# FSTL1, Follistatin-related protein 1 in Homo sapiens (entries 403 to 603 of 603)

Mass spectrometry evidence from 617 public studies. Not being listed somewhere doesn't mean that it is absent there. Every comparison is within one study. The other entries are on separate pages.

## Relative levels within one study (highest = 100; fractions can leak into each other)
RPE1 cells 100, U2OS cells 88, HEK293T cells 19, HCT116 cells 6
SNU-182 cells 100, PH5CH hepatocytes 25, SNU-387 cells 3, HLE cells 2, down to Hep3B cells 1
LPS141 cells 100, BLM cells 44, A431 cells 20, NCI-H1975 cells 19, down to SK-MEL-2 cells 3
cancer-associated fibroblasts culture medium 100, lung cancer cell lines culture medium 9, colorectal cancer cell lines culture medium 8, pancreatic cancer cell lines culture medium 7
Panc 10.05 cells 100, SW1990 cells 93, HPAC cells 7
SNU-182 cells 100, PH5CH cells 25, PH5CM-LTb1 cells 20, PH5CH-LTm cells 19, down to Hep3B cells 1
NCI-H1975 cells culture medium 100, NCI-H1437 cells culture medium 4, NCI-H23 cells culture medium 4
GIN31 cells 100, astrocytes 70, GIN28 cells 35, GIN8 cells 34
GIN31 cells membranes 100, astrocytes membranes 34, GIN28 cells membranes 21, GIN8 cells membranes 21
pancreatic stellate cells 100, PANC-1 and stellate cell co-culture 26
pancreatic stellate cells 100, PANC-1 and stellate cell co-culture 13
SK-OV-3 cells 100, KURAMOCHI cells 34, IGROV1 cells 24, NIH:OVCAR-3 cells 19, down to A2780 cells 7
fractions of neural stem cells: cytosol 100, whole 85, nucleus 30
BT-549 cells 100, MDA-MB-231 cells 3, MCF10A cells 2
fractions of HEK293T cells: SEC61b-positive ER membrane vesicles 100, microsomes 33, whole 14
fractions of MDA-MB-231 cells: motile vesicles 100, large extracellular vesicles 91, blebbisomes 36, small extracellular vesicles 17

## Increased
ZDHHC9 knockdown vs control shRNA — human 143B osteosarcoma cells — 2.2x (n=3)
gefitinib (48 h) vs untreated, both with control siRNA — human A431 epidermoid carcinoma cells — 1.5x (n=3)
doxycycline-induced EWSR1-FLI1 knockdown vs untreated — human A673 Ewing sarcoma cells with doxycycline-inducible EWSR1-FLI1 shRNA — 3.6x (n=3)
osteogenic induction for 14 days vs growth medium (day 0), mock control cells — human ASC/TERT1 adipose-derived mesenchymal stem cells carrying an empty vector — 2.5x (n=3)
osteogenic induction for 14 days vs growth medium (day 0), control shRNA cells — human ASC/TERT1 adipose-derived mesenchymal stem cells carrying a control shRNA vector — 2x (n=3)
BT-549 triple-negative breast cancer cells vs non-tumorigenic MCF-10A cells — human BT-549 breast cancer cells vs human MCF-10A breast epithelial cells — 45x (n=9)
ancestral SARS-CoV-2 (7 days) vs not infected — human Calu-3 lung adenocarcinoma cells — 1.3x (n=3)
alpha variant SARS-CoV-2 (7 days) vs not infected — human Calu-3 lung adenocarcinoma cells — 1.6x (n=3)
L37AY40A mutant anastellin (30 µM, 24 h) vs untreated — conditioned basal media from primary human coronary artery smooth muscle cells — 4.1x (n=3)
embryoid body differentiation vs undifferentiated stem cells — embryoid bodies differentiated from human HS980 embryonic stem cells vs human HS980 embryonic stem cells — 2.7x (n=3)
doxycycline-induced EWSR1-FLI1 knockdown vs untreated — human EW-22 Ewing sarcoma cells with doxycycline-inducible EWSR1-FLI1 shRNA — 2.7x (n=3)
doxycycline-induced EWSR1-FLI1 knockdown vs untreated — human EW-7 Ewing sarcoma cells with doxycycline-inducible EWSR1-FLI1 shRNA — 2.7x (n=3)
invasive carcinoma vs FOXJ1-negative epithelium — laser-microdissected epithelial cells from human fallopian tube lesions and high-grade serous carcinoma — 2.8x (n=6)
chloroquine vs untreated — human Hap1 cells — 1.9x (n=2)
gefitinib-resistant HCC827/GR vs parental HCC827 — human HCC827 lung adenocarcinoma cells — 42x (n=3)
TGFB1 (10 ng/mL, 48 h) vs untreated — human HCCLM3 hepatocellular carcinoma cells — 2.5x (n=3)
doxycycline induction of GFP-TDP-43 wild type vs uninduced — human HEK-293 cells with a doxycycline-inducible GFP-TDP-43 wild type transgene — 1.6x (n=4)
ATPAF1, ATPAF2 and FMC1 triple knockout vs wild type — mitoplasts from human HEK293 cells — 1.7x (n=2)
chronic heat stress 39 °C for 4 days vs 37 °C, wild type — human HEK293T cells — 2.7x (n=3)
chronic heat stress 39 °C for 1 day vs 37 °C, Hsp90α knockout — human HEK293T cells — 1.8x (n=3)
chronic heat stress 39 °C for 4 days vs 37 °C, Hsp90α knockout — human HEK293T cells — 3.6x (n=3)
chronic heat stress 39 °C for 4 days vs 37 °C, Hsp90β knockout — human HEK293T cells — 2.1x (n=3)
DMAC1 knockout vs wild type — human HEK293T cells — 1.6x (n=3)
NDUFA8 knockout vs wild type — human HEK293T cells — 1.6x (n=3)
testosterone, follistatin and myokine cocktail combined vs untreated — human embryonic stem cell-derived skeletal muscle myotubes (GENEA016 line) differentiated in culture — 1.6x (n=3)
MG132 (from 2 h after infection) vs no MG132, in vaccinia virus infection at 12 h — human HFFF-TERT fibroblasts — 1.6x (n=3)
CD44 siRNA knockdown vs control — human Hs578T breast cancer cells — 1.4x (n=3)
10 mM FAC with copper vs untreated — human Huh7 hepatoma cells — 1.6x (n=4)
replicative senescent vs proliferative — NP-40-insoluble fraction of human IMR90 lung fibroblasts — 1.6x (n=4)
DMAG-17 (3 days) vs untreated — proliferative early-passage human IMR90 lung fibroblasts — 1.7x (n=3)
FAM134A/B/C, TEX264 and CCPG1 quintuple knockout vs wild type — day-12 induced neurons derived from human H9 embryonic stem cells — 1.3x (n=3)
ATG12 knockout vs wild type — human H9 embryonic stem cell-derived induced neurons at day 20 of differentiation — 2.3x (n=4)
penta ER-phagy receptor knockout vs wild type — human H9 embryonic stem cell-derived induced neurons at day 20 of differentiation — 1.4x (n=4)
pro-fibrotic conditions (no bFGF, higher seeding density) vs control (bFGF) — decellularized extracellular matrix deposited by iPSC-derived cardiac fibroblasts — 4x (n=3)
day 17 of differentiation vs day 0 — human induced pluripotent stem cells differentiated into keratinocytes in culture — 1.7x (n=5)
day 5 vs day 3 of doxycycline-induced NGN3 differentiation — human NGN3-inducible iPSC-derived neurons (NGN3m line) differentiated in culture — 6.3x (n=3)
pitavastatin (24 h) vs DMSO, in BRAF-inhibitor resistant cells — human K029A melanoma cells — 1.9x (n=3)
TGFb1 (20 ng/ml, 5 h) vs untreated, both with control siRNA — conditioned medium of immortalized Duchenne muscular dystrophy human myotubes — 2.4x (n=3)
TGFb1 (20 ng/ml, 5 h) vs untreated, both with SETDB1 knockdown — conditioned medium of immortalized Duchenne muscular dystrophy human myotubes — 1.7x (n=3)
DOT1L inhibitor plus EZH2 inhibitor vs DMSO — human OCI-Ly18 diffuse large B cell lymphoma cells — quantified only in Combination (n=4)
wheldone (1 µM, 24 h) vs DMSO — human OVCAR3 ovarian cancer cells — 3.1x (n=3)
JWJ-01-306 (5 days) vs DMSO — human pancreatic ductal adenocarcinoma cells — 1.6x (n=3)
PC3 prostate cancer cells vs benign RWPE-1 cells, both in MEM — human PC3 prostate cancer cells vs human RWPE-1 benign prostate epithelial cells — 6x (n=3)
IL-1β priming vs unprimed — conditioned medium of placenta-derived mesenchymal stromal cells from human donors — 2.2x (n=3)
day 3 vs day 0 of neuronal induction, 2D culture — human ReNcell neural stem cells differentiated into neurons — 3.1x (n=2)
day 8 vs day 0 of neuronal induction, 2D culture — human ReNcell neural stem cells differentiated into neurons — 2.8x (n=2)
day 18 vs day 0 of neuronal induction, 2D culture — human ReNcell neural stem cells differentiated into neurons — 2x (n=2)
palbociclib alone (enlarged) vs palbociclib plus Torin1 for 6 days — human RPE1 cells arrested in G1 with palbociclib — 1.7x (n=3)
BCH-HSP-C01 vs DMSO vehicle, in AP4B1 knockout cells — retinoic acid-differentiated human SH-SY5Y neuroblastoma cells — 1.8x (n=6)
FT671 vs DMSO, undifferentiated — human SH-SY5Y neuroblastoma cells — 2.3x (n=3)
retinoic acid in 10% FBS for 6 days vs undifferentiated — human SH-SY5Y neuroblastoma cells — 2x (n=3)
doxycycline-induced EWSR1-FLI1 knockdown vs untreated — human SK-ES-1 Ewing sarcoma cells with doxycycline-inducible EWSR1-FLI1 shRNA — 2.5x (n=3)
doxycycline-induced EWSR1-FLI1 knockdown vs untreated — human TC-32 Ewing sarcoma cells with doxycycline-inducible EWSR1-FLI1 shRNA — 1.6x (n=3)
tRNALeu(TAA) transfection vs no tRNA, both with 100 nM camptothecin — human TOV-112D ovarian cancer cells treated with transfection reagent — 2.6x (n=3)
2% DMSO vs N2B27 medium without DMSO — human naive pluripotent stem cells differentiated in 2D culture toward trophectoderm — 3.8x
fibroid vs myometrium — uterine fibroid tissue from women undergoing surgery vs uterine myometrium tissue from women undergoing surgery for uterine fibroids — 1.6x (n=39)

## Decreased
22Rv1 prostate cancer cells vs benign RWPE-1 cells, both in MEM — human 22Rv1 prostate cancer cells vs human RWPE-1 benign prostate epithelial cells — quantified only in RWPE-1 MEM (n=3)
actinomycin D + nutlin-3a vs untreated — human A549 lung carcinoma cells (lysate) — 2.4x (n=3)
HSL siRNA knockdown vs control GFP siRNA — conditioned medium of human adipocytes differentiated in culture from adipose-derived stem cells — 1.6x (n=8)
term vs second trimester gestation — extracellular vesicles isolated from human amniotic fluid — 1.6x (n=6)
12 months of age vs 3 months of age — serum from infants in a mother-infant cohort — 1.9x (n=22)
CHIR99021 plus IFN-gamma vs IFN-gamma alone — concentrated conditioned medium of human bone marrow-derived multipotent stromal cells cultured in serum-free medium — 1.7x (n=4)
prototypic OROV BeAn infection vs mock — brain organoids derived from human induced pluripotent stem cells — quantified only in Mock (n=3)
novel reassortant OROV infection vs mock — brain organoids derived from human induced pluripotent stem cells — quantified only in Mock (n=3)
20 µM E2 vs untreated — human BT474 breast cancer cells — 2.5x (n=4)
hESC-macrophage engraftment vs no macrophages, day 3 — engineered cardiac microtissues from human embryonic stem cell-derived cardiomyocytes and fibroblasts — 1.6x (n=7)
0.1% blood spike-in vs no blood — cerebrospinal fluid from human donors — 1.9x (n=4)
subarachnoid hemorrhage vs control — cerebrospinal fluid from human patients — 1.4x (n=4)
neurons vs neural progenitor cells — cortical neurons differentiated from human induced pluripotent stem cells vs neural progenitor cells differentiated from human induced pluripotent stem cells — 3.2x (n=6)
cortical organoids (IDMA medium) vs undifferentiated iPSCs — 10-week cortical organoids differentiated from human induced pluripotent stem cells vs human induced pluripotent stem cells (UCLiOO017-A-1 line) — 7.7x (n=3)
cortical organoids (BrainPhys medium) vs undifferentiated iPSCs — 10-week cortical organoids differentiated from human induced pluripotent stem cells vs human induced pluripotent stem cells (UCLiOO017-A-1 line) — 11x (n=3)
Plasmax vs EMEM culture medium — human CRL-1620 brain cancer cells — 1.8x (n=3)
Torin vs DMSO — cultured human cells (FamC set) — 1.4x (n=4)
Torin plus ATR inhibitor vs Torin alone — cultured human cells (FamC set) — 1.4x (n=4)
Torin vs DMSO — cultured human cells (FamB set) — 1.6x (n=4)
Torin plus CK2 inhibitor vs Torin alone — cultured human cells (FamB set) — 1.3x (n=4)
FBL knockdown vs scrambled control, 96 h — cultured human cells — 1.3x (n=3)
P2 + P5 peptides vs untreated — secreted proteins in serum-free culture supernatant of primary human dermal fibroblasts — 3.5x (n=3)
14 days of differentiation (PBS) vs undifferentiated — human neural stem cells differentiated in culture for 14 days vs human neural stem cells in culture — 2x (n=3)
120 days of differentiation vs undifferentiated stem cells — human neocortex-derived neuroepithelial stem cell cultures — 2.1x (n=2)
5 µM clomiphene citrate (24 h) vs untreated — secretome of human fallopian tube secretory epithelial cells expanded in culture from tubal tissue — 1.6x (n=3)
5 µM FRB44 vs untreated — patient-derived GNS166 glioma stem cells cultured as adherent neural stem cell cultures — 2.7x (n=4)
5 µM FRB56 vs untreated — patient-derived GNS166 glioma stem cells cultured as adherent neural stem cell cultures — 4x (n=4)
V8 protease (24 h) vs vehicle control — culture medium of human HaCaT keratinocytes — 3.5x (n=5)
auxin-induced UPF1 depletion (12 h) vs DMSO — human HCT116 cells with auxin-inducible degron-tagged UPF1 — 1.7x (n=3)
auxin-induced UPF1 depletion (15 h) vs DMSO — human HCT116 cells with auxin-inducible degron-tagged UPF1 — 2.3x (n=5)
auxin-induced UPF1 depletion (18 h) vs DMSO — human HCT116 cells with auxin-inducible degron-tagged UPF1 — 2.9x (n=5)
auxin-induced UPF1 depletion (24 h) vs DMSO — human HCT116 cells with auxin-inducible degron-tagged UPF1 — 2.9x (n=4)
MG132 vs untreated, in wild type — mitochondria isolated from human HEK293 cells — 1.7x (n=3)
hypoxia (1% O2, 1 week) vs normoxia (21% O2) — human HEK293 wild-type cells — 1.7x (n=3)
5 µM tebufenpyrad (24 h) vs DMSO solvent control — culture medium of differentiated human HepaRG cells — 4.4x (n=3)
10 µM tebufenpyrad (24 h) vs DMSO solvent control — culture medium of differentiated human HepaRG cells — 15x (n=3)
10 µM tebufenpyrad vs DMSO solvent control, 4 h — culture medium of differentiated human HepaRG cells — 3.3x (n=3)
10 µM tebufenpyrad vs DMSO solvent control, 8 h — culture medium of differentiated human HepaRG cells — 3.3x (n=3)
10 µM tebufenpyrad vs DMSO solvent control, 24 h — culture medium of differentiated human HepaRG cells — 8.7x (n=3)
HCMV infection (72 h) vs mock, in wild-type cells — human HFF-1 foreskin fibroblasts — 1.6x (n=4)
HCMV infection (48 h) vs mock, in ZAP knockout cells — human HFF-1 foreskin fibroblasts — 2.4x (n=4)
HCMV infection (72 h) vs mock, in ZAP knockout cells — human HFF-1 foreskin fibroblasts — 2.4x (n=4)
vaccinia virus 8 h vs 18 h mock — human HFFF-TERT fibroblasts — 1.4x (n=3)
vaccinia virus 12 h vs 18 h mock — human HFFF-TERT fibroblasts — 2.2x (n=3)
vaccinia virus 18 h vs 18 h mock — human HFFF-TERT fibroblasts — 2.8x (n=3)
MVA infection (4 h) vs mock-infected — human HFFF-TERT telomerase-immortalised foreskin fibroblasts — 3.5x (n=2)
MVA infection (8 h) vs mock-infected — human HFFF-TERT telomerase-immortalised foreskin fibroblasts — 5.1x (n=2)
MVA infection (12 h) vs mock-infected — human HFFF-TERT telomerase-immortalised foreskin fibroblasts — 6.8x (n=2)
MVA infection (18 h) vs mock-infected — human HFFF-TERT telomerase-immortalised foreskin fibroblasts — 6.1x (n=2)
MVA infection with cytosine arabinoside (18 h) vs mock-infected — human HFFF-TERT telomerase-immortalised foreskin fibroblasts — 4x (n=2)
narciclasine (24 h) vs DMSO — human HMC3 microglial cells — 4.6x (n=3)
Torin2 (24 h) vs DMSO — human HMC3 microglial cells — 4x (n=3)
5 uM alpha-amanitin (24 h) vs DMSO control — secretome (conditioned medium) of human Huh-7 cells — 2.9x (n=2)
induced hepatocytes vs iPSCs, both control — induced hepatocytes differentiated from human iPSCs in culture vs human induced pluripotent stem cells — 1.5x (n=5)
Ngn2-induced neurons (18 days) vs hiPSCs — human hiPSC-derived Ngn2-induced neurons vs human hiPSCs — 6.4x (n=2)
day 1 vs day 0 of neuronal differentiation — H9 human embryonic stem cells differentiating into induced neurons by NGN2 induction — 1.7x (n=2)
day 2 vs day 0 of neuronal differentiation — H9 human embryonic stem cells differentiating into induced neurons by NGN2 induction — 2.8x (n=2)
day 4 vs day 0 of neuronal differentiation — H9 human embryonic stem cells differentiating into induced neurons by NGN2 induction — 4.8x (n=2)
day 6 vs day 0 of neuronal differentiation — H9 human embryonic stem cells differentiating into induced neurons by NGN2 induction — 3.7x (n=2); this study has 3 more such comparisons
day 7 of neuronal induction vs undifferentiated iPSCs — human iPSC-derived cells carrying doxycycline-inducible NGN2, cultured feeder-free — 3.5x (n=3)
day 14 of neuronal induction vs undifferentiated iPSCs — human iPSC-derived cells carrying doxycycline-inducible NGN2, cultured feeder-free — 4.7x (n=3)
TNFα and IL-1β stimulation (14 days) vs unstimulated — small extracellular vesicles from the supernatant of human iPSC-derived astrocytes — 3.5x (n=5)
day 3 of neuronal differentiation vs undifferentiated iPSCs — human KOLF2.1J iPSCs differentiated into neurons in culture — 1.6x (n=5)
day 7 of neuronal differentiation vs undifferentiated iPSCs — human KOLF2.1J iPSCs differentiated into neurons in culture — 2.4x (n=5)
day 10 of neuronal differentiation vs undifferentiated iPSCs — human KOLF2.1J iPSCs differentiated into neurons in culture — 5.5x (n=5)
day 14 of neuronal differentiation vs undifferentiated iPSCs — human KOLF2.1J iPSCs differentiated into neurons in culture — 7.5x (n=5); this study has 2 more such comparisons
day 3 vs day 0 of doxycycline-induced NGN3 differentiation — human NGN3-inducible iPSC-derived neurons (NGN3m line) differentiated in culture — 4.6x (n=3)
day 4 of differentiation vs day 0 iPSCs — human Ff-I01 iPSCs differentiated into hepatocyte-like cells in 2D culture — 2.3x (n=2)
day 11 of differentiation vs day 0 iPSCs — human Ff-I01 iPSCs differentiated into hepatocyte-like cells in 2D culture — 2x (n=3)
day 21 of differentiation vs day 0 iPSCs — human Ff-I01 iPSCs differentiated into hepatocyte-like cells in 2D culture — 2.2x (n=3)
erdafitinib-resistant vs parental — human JMSU1 bladder cancer cells — 4.8x (n=3)
chronic BRAF-inhibitor resistant vs parental, both DMSO-treated — human K029A melanoma cells — 3.7x (n=3)
pitavastatin plus GGPP vs pitavastatin alone, in BRAF-inhibitor resistant cells — human K029A melanoma cells — 1.4x (n=3)
differentiation day 2 (48 h) vs proliferating myoblasts (day -1) — immortalized human KM155C25 skeletal muscle satellite cells — 1.4x (n=3)
differentiation day 3 (72 h) vs proliferating myoblasts (day -1) — immortalized human KM155C25 skeletal muscle satellite cells — 1.7x (n=3)
differentiation day 4 (96 h) vs proliferating myoblasts (day -1) — immortalized human KM155C25 skeletal muscle satellite cells — 1.8x (n=3)
IFNγ (250 U/ml, 48 h) vs untreated — human MD55A3 melanoma cells — quantified only in Untreated (n=2)
palbociclib (7 days) vs DMSO — serum-free culture medium of human MDA-MB-231 breast cancer cells — 1.4x (n=3)
FBL siRNA vs control siRNA (72 h) — human MDA-MB-231 breast cancer cells — 1.5x (n=5)
TR-57 (150 nM, 48 h) vs DMSO vehicle — human MDA-MB-231 triple-negative breast cancer cells — 3x (n=11)
doxycycline-induced CTTN knockdown vs uninduced — Mel-167 circulating melanoma tumor cell line with doxycycline-inducible CTTN shRNA — 1.9x (n=3)
IFN-γ (24 h) vs no IFN-γ, both with negative control siRNA — human NCI-H1944 lung adenocarcinoma cells — 2.2x (n=3)
IFN-γ (48 h) vs no IFN-γ, both with negative control siRNA — human NCI-H1944 lung adenocarcinoma cells — 1.9x (n=3)
IFN-γ (24 h) vs no IFN-γ, both with PTP4A1 siRNA — human NCI-H1944 lung adenocarcinoma cells — 2.6x (n=3)
IFN-γ (48 h) vs no IFN-γ, both with PTP4A1 siRNA — human NCI-H1944 lung adenocarcinoma cells — 2.2x (n=3)
SHP099 vs DMSO — conditioned medium of human pancreatic stellate cells — 2.4x (n=3)
5 uM brequinar (24 h) vs DMSO — human PaTu-8988T pancreatic cancer cells — 1.3x (n=3)
β-boswellic acid (50 µM, 48 h) vs untreated — human PC-3 prostate cancer cells — 3.6x (n=3)
STAU1 knockdown vs control — human RD embryonal rhabdomyosarcoma cells — 1.5x (n=3)
MIA3/TANGO1-edited clones vs wild type — secreted proteins in serum-free culture medium of human hTERT RPE-1 cells — 2.1x (n=3)
MPP8 knockout vs non-targeting control — human SK-N-BE2 neuroblastoma cells expressing Cas9 — 1.8x (n=3)
synovial sarcoma vs undifferentiated pleomorphic sarcoma — formalin-fixed paraffin-embedded soft tissue sarcoma tumours from patients — 1.9x (n=8)
temozolomide for 6 days vs untreated — human U251 glioblastoma cells under continuous temozolomide treatment — 3x (n=5)
temozolomide for 10 days vs untreated — human U251 glioblastoma cells under continuous temozolomide treatment — 2.3x (n=5)
temozolomide for 21 days vs untreated — human U251 glioblastoma cells under continuous temozolomide treatment — 1.6x (n=5)
1 mM glyoxal (48 h) vs untreated — primary human umbilical vein endothelial cells (HUVEC) — 1.6x (n=4)

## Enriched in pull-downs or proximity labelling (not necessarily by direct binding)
TMEM192-HA Lyso-IP of wild type cells vs cells without HA tag — anti-HA Lyso-IP from human ARPE19 cells — 2.4x (n=4)
IL-23alpha co-IP vs empty vector, both UV-irradiated — co-immunoprecipitates from transfected human cells — quantified only in IL-23alpha wt UV (n=3)
biotinylated glycoproteins vs non-biotinylated background, parental cells — culture medium of human 293T cells — 1300x (n=4)
biotinylated glycoproteins vs non-biotinylated background, TECPR2 mutant cells — culture medium of human 293T cells — 1400x (n=4)
NUDT5 Y74F-3xFlag pull-down vs untagged control pull-down — anti-FLAG pull-downs from human HEK293T cells — 4.1x (n=3, technical repeats)

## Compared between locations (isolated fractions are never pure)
CAF secretome vs colorectal cancer cell secretome — Homo sapiens culture medium — 12x higher (n=9)
cancer-associated fibroblasts vs cancer cell lines — Homo sapiens — 17x higher (n=3)
P2 subpopulation vs unfractionated bulk sEVs — Homo sapiens cardiac progenitor cells extracellular vesicles — 2x lower (n=4)
P1 vs P2 subpopulation — small extracellular vesicles from human cardiac progenitor cell cultures, SEC-separated — 2.4x higher (n=4)
P3 vs P2 subpopulation — small extracellular vesicles from human cardiac progenitor cell cultures, SEC-separated — 2.3x higher (n=4)
extracellular vesicles vs input CSF — Homo sapiens cerebrospinal fluid — 2.2x lower (n=2, technical repeats)
cultured fibroblasts vs cultured keratinocytes — Homo sapiens — 9.5x higher (n=5)
fibroblasts vs iPSCs — Homo sapiens — 2.5x higher (n=3)
foreskin fibroblasts vs H9 embryonic stem cells — Homo sapiens — 1.7x higher (n=3)
foreskin fibroblasts vs HS980 embryonic stem cells — Homo sapiens — 1.6x higher (n=3)
immortalized HCMEC/D3 cells vs primary HBMVEC — Homo sapiens — 2.4x lower (n=3)
hepatic stellate cells vs hepatocytes — Homo sapiens — quantified only in Stellate cells (n=3)
HLE cells vs PH5CH hepatocytes — Homo sapiens — 14x lower (n=3)
HT-29 cells vs iPSCs — Homo sapiens — 13x lower (n=3)
HUVECs vs iPSCs — Homo sapiens — 1.6x higher (n=3)
hiPS cells vs HEK293 cells, both carrying inducible KRAB-dCas9 — Homo sapiens — 29x higher (n=3)
KURAMOCHI vs OVSAHO cells — Homo sapiens — 3.6x higher (n=6)
KURAMOCHI vs NIHOVCAR3 cells — Homo sapiens — 1.8x higher (n=6)
KURAMOCHI vs CAOV3 cells — Homo sapiens — 2.8x higher (n=6)
left atrium vs left ventricle — human heart tissue biopsies from patients undergoing mitral valve surgery — 2.5x higher (n=3)
MoVes vs small EVs — extracellular vesicles from human MDA-MB-231 breast cancer cells — 5.9x higher (n=3)
extracellular vesicle fraction vs soluble factor fraction — serum-free conditioned medium of human MRC5 lung fibroblasts — 10x lower (n=5)
nucleus vs whole cell input — human neural stem cells — 2.7x lower (n=4)
nucleus vs cytosol — human neural stem cells — 3.2x lower (n=4)
RKO cells vs iPSCs — Homo sapiens — 15x lower (n=3)
synovial fluid vs blood plasma — Homo sapiens — 15x higher (n=9)

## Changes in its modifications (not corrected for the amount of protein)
S165 phosphorylation (Q12841): 2 µM rosiglitazone vs solvent control — differentiated human SGBS adipocytes at day 12 — 1.7x lower (n=4)
S165 phosphorylation (Q12841): differentiated adipocytes (solvent) vs preadipocytes — differentiated human SGBS adipocytes at day 12 vs human SGBS preadipocytes — 2.3x lower (n=4)